dppA (Dipeptide-binding protein), Escherichia coli [P23847]

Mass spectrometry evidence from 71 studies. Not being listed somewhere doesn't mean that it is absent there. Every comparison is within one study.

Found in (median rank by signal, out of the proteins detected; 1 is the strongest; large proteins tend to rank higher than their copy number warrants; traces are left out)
biofilm  no. 26 of 2100 (2 studies, 10 to 43)
adhered cells  no. 80 of 1000 (1 study)
cultured cells  no. 170 of 1700 (60 studies, middle half 72 to 470)
cultured cells (Escherichia coli with Escherichia phage hildybeyeler)  no. 260 of 2400 (1 study)
cultured cells (Escherichia coli with Piromyces finnis)  no. 300 of 1600 (1 study)
cultured cells (Escherichia coli with Escherichia virus T7)  no. 540 of 2700 (1 study)

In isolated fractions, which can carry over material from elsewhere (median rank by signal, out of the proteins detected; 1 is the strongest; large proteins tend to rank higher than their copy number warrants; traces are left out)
cultured cells, protein aggregates  no. 46 of 2400 (1 study)
cultured cells, soluble fraction  no. 120 of 2100 (1 study)
cultured cells, OOPS interphase  no. 92 of 1100 (1 study)
colony biofilm, outer membrane and extracellular matrix  no. 83 of 610 (1 study)
cultured cells, Tris-soluble fraction  no. 160 of 830 (1 study)

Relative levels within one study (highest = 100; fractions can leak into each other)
fractions of cultured cells: membrane vesicles, gradient fraction 10 100, membrane vesicles, gradient fraction 11 94, membrane vesicles 94, membrane vesicles, gradient fraction 8 92, down to membrane vesicles, gradient fraction 3 53
fractions of cultured cells: Tris-soluble fraction 100, Tris/Triton X-100-soluble fraction 45

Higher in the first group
L31 deletion vs wild type — Escherichia coli K-12 MG1655 cells — 3.3-fold (n=3)
ssrA deletion vs wild type, both with pMW118 vector — Escherichia coli BW25113 cultures carrying the pMW118 vector — 1.5-fold (n=3)
rpoB H526Y mutant vs wild type — Escherichia coli MG1655 cultures grown to mid-log phase — 2.4-fold (n=3)
relA spoT double mutant vs wild type — Escherichia coli MG1655 cultures grown to mid-log phase — 5.8-fold (n=3)
sdsR deletion vs wild type — Escherichia coli K-12 MG1655 cells grown in Gutnick minimal medium and nitrogen-starved for 24 h — 1.4-fold (n=3)
hfq deletion vs wild type — Escherichia coli K-12 MG1655 cells grown in Gutnick minimal medium and nitrogen-starved for 24 h — 1.7-fold (n=3)
evolved K4Me2 vs K4e parental strain, during mevalonate production — engineered formatotrophic Escherichia coli K4 strains carrying the mevalonate pathway plasmid — 1.7-fold (n=4)
K4M* strain vs K4e parental strain — engineered formatotrophic Escherichia coli K4 strains — 1.5-fold (n=3)
evolved K4Me2 vs K4e parental strain — engineered formatotrophic Escherichia coli K4 strains — 2.3-fold (n=3)
EPEC-0 infection (2 h) vs uninfected — human SNU-C5 colorectal cancer cells — 9.4-fold (n=2)
EPEC-1 infection (2 h) vs uninfected — human SNU-C5 colorectal cancer cells — 50-fold (n=2)
EPEC-2 infection (2 h) vs uninfected — human SNU-C5 colorectal cancer cells — 44-fold (n=2)
EPEC-1 TirAA infection (2 h) vs uninfected — human SNU-C5 colorectal cancer cells — 67-fold (n=2)

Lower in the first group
pta mutant vs wild type — Escherichia coli cells — 1.8-fold (n=3)
periplasmic hGH production (DsbA signal peptide) vs empty vector — Escherichia coli W3110 Δrha cells carrying a rhamnose-inducible expression vector, grown in LB — 8.3-fold (n=3)
periplasmic hGH production (Hbp signal peptide) vs empty vector — Escherichia coli W3110 Δrha cells carrying a rhamnose-inducible expression vector, grown in LB — 4.4-fold (n=3)
periplasmic hGH production (OmpA signal peptide) vs empty vector — Escherichia coli W3110 Δrha cells carrying a rhamnose-inducible expression vector, grown in LB — 6.9-fold (n=3)
90 min outgrowth vs stationary phase (0 min) — Escherichia coli K-12 cells growing in LB — 5.2-fold (n=2)
exponential phase vs lag phase — Escherichia coli K-12 DH5α cells grown in M9LB medium — 1.5-fold (n=3)
exponential phase vs lag phase — OOPS interphase (protein-RNA adducts) from UV-cross-linked Escherichia coli K-12 DH5α cells grown in M9LB medium — 1.5-fold (n=3)
early stationary phase vs exponential phase — OOPS interphase (protein-RNA adducts) from UV-cross-linked Escherichia coli K-12 DH5α cells grown in M9LB medium — 1.8-fold (n=3)
reduced CM-AMP1 (sub-lethal) vs untreated — Escherichia coli K-12 cultures — 2.8-fold (n=5)
nitroxoline-resistant mutant M1 vs wild type — Escherichia coli ATCC 25922 grown to early stationary phase in Mueller-Hinton broth — 4.6-fold (n=4)
nitroxoline-resistant mutant M7 vs wild type — Escherichia coli ATCC 25922 grown to early stationary phase in Mueller-Hinton broth — 5.4-fold (n=4)
lon E240K suppressor vs rnpA49 parent, both at 30 C — Escherichia coli K-12 MG1655 cultures — 1.8-fold (n=2)
lon E240K suppressor vs rnpA49 parent, both at 40 C — Escherichia coli K-12 MG1655 cultures — 1.8-fold (n=2)
mnmA deletion vs wild type — Escherichia coli BW25113 cells grown anaerobically in LB with nitrate — 3.2-fold (n=3)
glucose plus casamino acids vs glucose only, wild type — Escherichia coli BW25113 cells grown in M9 minimal medium — 3.3-fold (n=3)
glucose plus casamino acids vs glucose only, argR deletion — Escherichia coli BW25113 cells grown in M9 minimal medium — 2.3-fold (n=3)
glucose plus casamino acids vs glucose only, strain LY177 — Escherichia coli cells grown in M9 minimal medium — 5-fold (n=3)
tolC ybjP double deletion vs wild type, exponential phase — Escherichia coli BW25113 cells grown in Mueller Hinton broth, exponential phase — 14-fold (n=3)
tolC ybjP double deletion vs wild type, stationary phase — Escherichia coli BW25113 cells grown in Mueller Hinton broth, stationary phase — 5.7-fold (n=3)